Title: Calcium-dependent secretion activator (Cadps), Drosophila melanogaster

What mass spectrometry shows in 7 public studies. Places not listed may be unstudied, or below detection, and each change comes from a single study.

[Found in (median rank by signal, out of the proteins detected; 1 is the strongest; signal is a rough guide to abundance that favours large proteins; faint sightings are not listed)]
head — #740 of 4600 (4 studies, 400 to 1200)
larva — #2600 of 5000 (1 study)
whole body — #2500 of 4300 (2 studies, 1300 to 3700)
prepupa — #4600 of 6900 (1 study)

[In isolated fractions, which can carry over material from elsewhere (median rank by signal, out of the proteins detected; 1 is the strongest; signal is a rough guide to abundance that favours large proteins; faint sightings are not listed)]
brain, mitochondria — #420 of 2000 (1 study)